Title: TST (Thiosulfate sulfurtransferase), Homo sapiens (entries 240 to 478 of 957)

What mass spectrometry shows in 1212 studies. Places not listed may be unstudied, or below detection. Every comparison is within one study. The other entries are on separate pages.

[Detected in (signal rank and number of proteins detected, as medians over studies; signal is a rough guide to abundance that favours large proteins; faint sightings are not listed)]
- bone marrow plasma cells  no. 1300 of 4900 (2 studies, 850 to 1700)
- Burkitt lymphoma tumor  no. 1300 of 4900 (1 study)
- skull  no. 1200 of 4200 (2 studies, 1000 to 1400)
- dermal lymphatic endothelial cells  no. 1300 of 4600 (1 study)
- SW480 cells  no. 1500 of 6700 (8 studies, middle half 1200 to 2300)
- hippocampus  no. 1200 of 4100 (4 studies, 990 to 1700)
- pancreatic cancer cell lines  no. 1100 of 3500 (1 study)
- giant cell tumor of bone cells  no. 1600 of 7000 (1 study)
- mammary epithelial and breast cancer cell lines  no. 1200 of 4300 (1 study)
- cerebellum  no. 1100 of 3700 (5 studies, 400 to 2000)
- A431/CCKBR cells  no. 1100 of 3500 (1 study)
- cytotrophoblast progenitor cells  no. 1000 of 2900 (1 study)
- HEK293 Flp-In cells  no. 1700 of 8400 (1 study)
- metastatic tumor  no. 870 of 2100 (1 study)
- prefrontal cortex  no. 1400 of 5100 (2 studies, 640 to 2100)
- brain endothelial cells  no. 1800 of 8500 (1 study)
- trigeminal ganglion  no. 920 of 2300 (1 study)
- MFM223 and MDA-MB-231 cells  no. 1600 of 6900 (1 study)
- upper respiratory tract swabs (Homo sapiens with Severe acute respiratory syndrome coronavirus 2)  no. 680 of 1200 (1 study)
- glioblastoma cells  no. 1200 of 3600 (7 studies, 1100 to 3400)
- BT12 cells  no. 950 of 2400 (1 study)
- olfactory mucosa  no. 1100 of 3300 (1 study)
- A549 cells (Homo sapiens with Human adenovirus C serotype 5)  no. 1500 of 5600 (1 study)
- bladder cancer cell lines  no. 1400 of 4900 (1 study)
- skin  no. 1200 of 3400 (9 studies, middle half 1100 to 1300)
- thyroid gland  no. 1300 of 4100 (2 studies, 1100 to 1400)
- cardiac microtissue  no. 1100 of 3300 (1 study)
- SiHa cells (Homo sapiens with Human papillomavirus type 16)  no. 1200 of 3900 (1 study)
- SCC-25 cells  no. 1100 of 3300 (1 study)
- osteoblasts  no. 1700 of 7100 (1 study)
- MCF10A cells  no. 1400 of 4900 (8 studies, middle half 1200 to 1500)
- HEK293 cells  no. 1600 of 6500 (40 studies, middle half 1300 to 2300)
- aortic endothelial cells  no. 1600 of 6100 (2 studies, 1500 to 1600)
- kidney tubular epithelial cells  no. 1900 of 9200 (1 study)
- gingival crevicular fluid (Homo sapiens with microbial community)  no. 1000 of 2500 (1 study)
- H441 cells  no. 1800 of 7600 (3 studies, 1600 to 2400)
- frontal cortex  no. 1200 of 3700 (4 studies, 900 to 1400)
- retinal pigment epithelium  no. 1700 of 7100 (1 study)
- A549 cells (Homo sapiens with Severe acute respiratory syndrome coronavirus 2)  no. 1300 of 4100 (4 studies, 820 to 1500)
- iPSC-derived macrophages  no. 1400 of 4500 (4 studies, 1000 to 1700)
- PSN1 cells  no. 1900 of 8900 (1 study)
- HaCaT cells (Homo sapiens with Human alphaherpesvirus 1)  no. 1600 of 5800 (1 study)
- placenta  no. 820 of 1600 (1 study)
- RPMI-8226 cells  no. 1600 of 6200 (2 studies)
- umbilical vein endothelial cells  no. 1600 of 5600 (4 studies, 650 to 2700)
- lentoid bodies  no. 1900 of 8700 (1 study)
- Merkel cell carcinoma xenograft tumor (Homo sapiens with Mus musculus)  no. 2200 of 11000 (1 study)
- OV231 cells  no. 1800 of 7200 (1 study)
- MCF7-TR cells  no. 1200 of 3100 (1 study)
- 293T cells (Homo sapiens with Severe acute respiratory syndrome coronavirus 2)  no. 1800 of 7600 (1 study)
- iPSC-derived myoblasts  no. 1600 of 5700 (1 study)
- Hep3B2.1-7 cells  no. 1700 of 6600 (1 study)
- LM3 cells  no. 1500 of 5300 (1 study)
- HaCaT cells  no. 1500 of 4900 (6 studies, 420 to 1600)
- OVCAR-8 cells  no. 1700 of 6300 (2 studies, 1300 to 2000)
- 1321N1 cells  no. 2200 of 11000 (1 study)
- articular chondrocytes  no. 1800 of 7200 (1 study)
- T24 cells  no. 1700 of 6400 (2 studies, 1500 to 1900)
- coronary artery endothelial cells  no. 1500 of 4700 (3 studies, 1200 to 2300)
- sputum  no. 990 of 2200 (2 studies, 910 to 1100)
- NCI-H660 cells  no. 2100 of 9500 (1 study)
- coronary artery smooth muscle cells  no. 1300 of 3600 (2 studies, 1000 to 1500)
- astrocytes  no. 1500 of 4800 (2 studies, 1100 to 1900)
- DAOY cells  no. 1600 of 5900 (2 studies, 1000 to 2200)
- THP-1 cells (Homo sapiens with Semliki Forest virus)  no. 1500 of 4900 (1 study)
- blastocyst  no. 1600 of 5800 (1 study)
- HL-60 cells  no. 1600 of 5400 (3 studies, 1200 to 2100)
- medulloblastoma tumor  no. 1900 of 8300 (1 study)
- DKFZ-BT66 cells  no. 1600 of 5700 (1 study)
- SKM-1 cells  no. 1700 of 6000 (1 study)
- RS4;11 cells  no. 1600 of 5800 (1 study)
- A549-hACE2 cells  no. 1800 of 6700 (1 study)
- monocytes  no. 1200 of 2900 (4 studies, 700 to 1500)
- low-grade serous ovarian carcinoma cell lines  no. 1600 of 5500 (1 study)
- breast  no. 1400 of 4200 (4 studies, 670 to 2000)
- HEK293T cells  no. 1600 of 5300 (39 studies, middle half 1300 to 1900)
- intervertebral disc  no. 800 of 1400 (1 study)
- uterine fluid  no. 1100 of 2400 (1 study)
- lymphoma cell lines  no. 2100 of 9100 (1 study)
- A431 cells  no. 2000 of 7900 (3 studies, 950 to 3000)
- AMO-1 cells  no. 1600 of 5300 (1 study)
- JSQ-3 cells  no. 1300 of 3300 (1 study)
- OCI cells  no. 1200 of 2900 (1 study)
- HCC1937 cells  no. 1400 of 4100 (1 study)
- glioma stem cells  no. 2100 of 8500 (2 studies, 1400 to 2700)
- OCI-AML5 cells  no. 1700 of 5900 (1 study)
- OVCAR-3 cells  no. 2100 of 8700 (2 studies, 990 to 3200)
- cervical squamous cell carcinoma cells  no. 1800 of 6300 (1 study)
- head and neck squamous cell carcinoma tumor  no. 2200 of 9200 (1 study)
- bone marrow mesenchymal stem cells  no. 1400 of 4000 (3 studies, 440 to 2000)
- SW1710 cells  no. 1100 of 2500 (1 study)
- bronchial epithelial cells  no. 1700 of 5500 (1 study)
- ABC-1 cells  no. 1300 of 3300 (1 study)
- pancreatic islets  no. 1600 of 4700 (3 studies, 590 to 2100)
- intervertebral disc (Homo sapiens with Mycobacterium tuberculosis)  no. 850 of 1400 (1 study)
- acute myeloid leukemia cells  no. 1500 of 4300 (1 study)
- dermis  no. 1200 of 2500 (2 studies, 1100 to 1200)
- U2OS cells  no. 1700 of 5400 (17 studies, middle half 1500 to 2400)
- blood neutrophils  no. 1500 of 4000 (7 studies, 650 to 2100)
- amygdala  no. 960 of 1700 (1 study)
- HFF-1 cells (Homo sapiens with Human betaherpesvirus 5)  no. 1700 of 5100 (1 study)
- intermediate monocytes  no. 1500 of 4100 (1 study)
- double-positive cells  no. 1800 of 5800 (1 study)
- thyroid  no. 1100 of 2200 (1 study)
- monocyte-derived macrophages  no. 1600 of 5000 (8 studies, middle half 1300 to 1900)
- meninges  no. 1200 of 2800 (2 studies, 1100 to 1400)
- SF188 cells  no. 1200 of 2800 (1 study)
- saliva  no. 810 of 1200 (1 study)
- BT-474 cells  no. 1800 of 5800 (4 studies, 640 to 3700)
- cultured cancer cells  no. 2100 of 8300 (1 study)
- A549-hACE2 cells (Homo sapiens with Severe acute respiratory syndrome coronavirus 2)  no. 1900 of 6700 (1 study)
- hematopoietic stem cells  no. 1400 of 3500 (1 study)
- medulloblastoma  no. 2100 of 7700 (2 studies, 1900 to 2200)
- bronchial epithelial cells (Homo sapiens with Severe acute respiratory syndrome coronavirus 2)  no. 1700 of 5400 (1 study)
- lung alveoli  no. 970 of 1700 (1 study)
- stratum corneum  no. 1400 of 3500 (1 study)
- craniopharyngioma  no. 1400 of 3600 (1 study)
- synovial fibroblasts  no. 1800 of 6000 (1 study)
- SET-2 cells  no. 1800 of 5900 (1 study)
- OPM-2 cells  no. 2100 of 8100 (1 study)
- BT-20 cells  no. 1800 of 6000 (2 studies, 1700 to 2000)
- Huh7 cells (Homo sapiens with Poliovirus)  no. 1000 of 1800 (1 study)
- RCC4 cells  no. 1900 of 6300 (1 study)
- T-REx-293 cells  no. 2000 of 7100 (2 studies, 1200 to 2800)
- KG-1 cells  no. 1900 of 6000 (1 study)
- alveolar type 2 epithelial cells  no. 1200 of 2600 (1 study)
- trophectoderm stem cells  no. 1300 of 3000 (1 study)
- bronchoalveolar lavage fluid  no. 1400 of 3300 (2 studies, 1300 to 1400)
- DU145 cells  no. 1900 of 6200 (2 studies, 1500 to 2300)
- MIA PaCa-2 cells  no. 1900 of 6100 (7 studies, 1200 to 3700)
- 22Rv1 cells  no. 1700 of 5100 (8 studies, middle half 1400 to 2000)
- brain organoids (Homo sapiens with Oropouche virus)  no. 1800 of 5200 (1 study)
- OCI-AML3 cells  no. 1600 of 4300 (3 studies, 960 to 1700)
- CFPAC-1 cells  no. 1200 of 2300 (1 study)
- Purkinje cells  no. 1400 of 3400 (1 study)
- dentate gyrus  no. 1700 of 4900 (1 study)
- bone marrow leukemic blasts  no. 1100 of 2200 (1 study)
- PL-21 cells  no. 1900 of 5700 (1 study)
- bronchial epithelial cells (Homo sapiens with Severe acute respiratory syndrome-related coronavirus)  no. 1800 of 5400 (1 study)
- SK-BR-3 cells  no. 1400 of 3200 (1 study)
- NCI-H2030 cells  no. 1900 of 5600 (2 studies, 1700 to 2000)
- epidermis  no. 1100 of 2100 (2 studies, 1000 to 1300)
- Huh7 cells (Homo sapiens with Zika virus)  no. 1100 of 1800 (1 study)
- A-498 cells  no. 2100 of 7400 (1 study)
- colon cancer cells  no. 2000 of 6100 (1 study)
- bone marrow mesenchymal stromal cells  no. 1700 of 4800 (2 studies, 1200 to 2300)
- Flp-In 293 cells  no. 2200 of 7700 (1 study)
- iPSC-derived midbrain progenitor cells  no. 2100 of 6700 (1 study)
- meibomian gland carcinoma cells  no. 1600 of 3800 (1 study)
- U1 cells (Homo sapiens with Human immunodeficiency virus 1)  no. 2000 of 6400 (1 study)
- SCC61 cells  no. 1500 of 3300 (1 study)
- low-density neutrophils  no. 1400 of 3200 (1 study)
- HFFF2 cells (Homo sapiens with Human betaherpesvirus 5)  no. 2100 of 6800 (1 study)
- anus  no. 1300 of 2600 (1 study)
- HFF-1 cells  no. 1700 of 4700 (4 studies, 1600 to 1900)
- iPSC-derived neural cells  no. 2300 of 8300 (1 study)
- HMC3 cells  no. 2300 of 8100 (2 studies, 1700 to 2900)
- 293T cells  no. 1900 of 5400 (2 studies, 1800 to 2000)
- neural progenitor cells  no. 2200 of 7300 (3 studies, 1500 to 2800)
- PLB-985 cells  no. 2000 of 5900 (1 study)
- HCT116 cells  no. 2000 of 5700 (26 studies, middle half 1700 to 2800)
- T47D cells  no. 1700 of 4300 (6 studies, 950 to 2700)
- blood  no. 1200 of 2200 (2 studies, 640 to 1800)
- prostate tumor orthograft (Homo sapiens with Mus musculus)  no. 1400 of 3000 (1 study)
- QH cells  no. 1500 of 3500 (1 study)
- OV81.2 cells  no. 2200 of 7200 (1 study)
- glomerulus  no. 1100 of 1900 (3 studies, 590 to 1200)
- NB4 cells  no. 1800 of 4900 (2 studies, 1200 to 2500)
- glioblastoma tumor  no. 1500 of 3100 (1 study)
- mature monocyte-derived dendritic cells  no. 1600 of 3800 (1 study)
- pancreatic β-like cell spheroids  no. 1300 of 2400 (1 study)
- HK-2 cells (Homo sapiens with Severe acute respiratory syndrome coronavirus 2)  no. 1700 of 4300 (1 study)
- NCI-H292 cells  no. 1200 of 2000 (1 study)
- pelvis bone marrow  no. 2000 of 5500 (1 study)
- meningioma  no. 1200 of 2100 (1 study)
- fibroblasts  no. 2200 of 6800 (5 studies, 1900 to 3900)
- SIG-M5 cells  no. 2000 of 5800 (1 study)
- Huh7 cells (Homo sapiens with Severe acute respiratory syndrome coronavirus 2)  no. 2000 of 5900 (2 studies, 1200 to 2900)
- internal thoracic artery endothelial cells  no. 1500 of 3000 (1 study)
- fibroblasts (Homo sapiens with Human betaherpesvirus 5)  no. 2200 of 6900 (1 study)
- testis  no. 1700 of 3900 (2 studies, 860 to 2500)
- RERF-LC-KJ cells  no. 1500 of 3300 (1 study)
- colon submucosa/wall  no. 1500 of 3000 (1 study)
- OCI-AML2 cells  no. 1900 of 5200 (2 studies, 1900 to 2000)
- PC-3 cells  no. 2200 of 6600 (8 studies, middle half 1700 to 2400)
- QBI-293 cells  no. 2200 of 7000 (1 study)
- tumor  no. 2100 of 6200 (1 study)
- renal proximal tubular epithelial cells  no. 2300 of 7500 (1 study)
- tumor pericytes  no. 2000 of 5600 (1 study)
- myospheres  no. 1300 of 2500 (1 study)
- NB1 cells  no. 2500 of 8300 (2 studies, 2200 to 2700)
- renal proximal tubular epithelial cells (Homo sapiens with BK polyomavirus)  no. 2400 of 7500 (1 study)
- osteosarcoma cells  no. 2300 of 7100 (1 study)
- THP-1 cells  no. 1900 of 4800 (14 studies, middle half 1500 to 2100)
- iPSC-derived midbrain dopaminergic neurons  no. 2300 of 6800 (2 studies, 1400 to 3100)
- skull bone marrow  no. 1800 of 4300 (1 study)
- 92-1 cells  no. 1500 of 2900 (1 study)
- UT-7 cells  no. 2100 of 5900 (1 study)
- CaOV3 cells  no. 2000 of 5000 (1 study)
- RKO cells  no. 2100 of 5900 (5 studies, 1400 to 3000)
- LS174T cells  no. 1900 of 4700 (2 studies, 1400 to 2400)
- MEG-01 cells  no. 2400 of 7300 (2 studies, 2100 to 2700)
- cerebral organoids  no. 2200 of 6100 (7 studies, 910 to 2900)
- peripheral blood mononuclear cells  no. 2200 of 6100 (4 studies, 1100 to 2600)
- H1975 cells  no. 1500 of 3000 (1 study)
- skeletal muscle myotubes  no. 1700 of 3400 (2 studies, 1300 to 2000)
- keratinocytes  no. 1800 of 4200 (4 studies, 1100 to 2800)
- pericytes  no. 2300 of 6500 (1 study)
- neurons  no. 2200 of 5800 (1 study)
- MKN cells  no. 1300 of 2200 (1 study)
- pancreatic tumor stroma  no. 1200 of 1900 (1 study)
- EOL-1 cells  no. 2200 of 5900 (1 study)
- epidermal keratinocytes  no. 1700 of 3400 (2 studies, 920 to 2400)
- pericytes (Homo sapiens with Human immunodeficiency virus 1 with Severe acute respiratory syndrome coronavirus 2)  no. 2300 of 6500 (1 study)
- pancreatic stroma  no. 1300 of 2000 (1 study)
- dorsolateral prefrontal cortex  no. 1500 of 2800 (1 study)
- epithelium overlying fibroblastic foci  no. 1400 of 2500 (1 study)
- MM.1S cells  no. 2300 of 6400 (6 studies, 1800 to 5100)
- diffuse intrinsic pontine glioma cells  no. 1500 of 2600 (1 study)
- dental pulp stem cells  no. 1900 of 4400 (1 study)
- SW480 and SW620 cells  no. 1700 of 3700 (1 study)
- tear fluid  no. 1500 of 2800 (2 studies, 1300 to 1700)
- glioblastoma primary cells  no. 1600 of 3200 (1 study)
- epidermis of skin equivalent  no. 1800 of 3700 (1 study)
- T cells  no. 1800 of 4000 (3 studies, 1500 to 2800)
- MDA-MB-415 cells  no. 1800 of 4000 (1 study)
- cancer-associated fibroblasts  no. 2400 of 6700 (2 studies, 710 to 4100)
- induced pluripotent stem cells  no. 2600 of 7700 (15 studies, middle half 2200 to 2900)
- MM6 cells  no. 2300 of 5900 (1 study)
- MDA-MB-231 cells  no. 2000 of 4700 (29 studies, middle half 1700 to 2300)
- vertebra bone marrow  no. 2200 of 5400 (1 study)
- mesenchymal stem cells  no. 2000 of 4800 (4 studies, 860 to 3100)
- 143B cells  no. 2000 of 4500 (1 study)
- ReN-derived astrocytes  no. 1400 of 2300 (1 study)
- CD34+ hematopoietic stem/progenitor cells  no. 2500 of 7000 (1 study)
- pericytes (Homo sapiens with Severe acute respiratory syndrome coronavirus 2)  no. 2400 of 6500 (1 study)
- podocytes  no. 1500 of 2700 (2 studies, 1200 to 1800)
- HPAC cells  no. 1500 of 2400 (1 study)
- SNU-423 cells  no. 2400 of 6600 (1 study)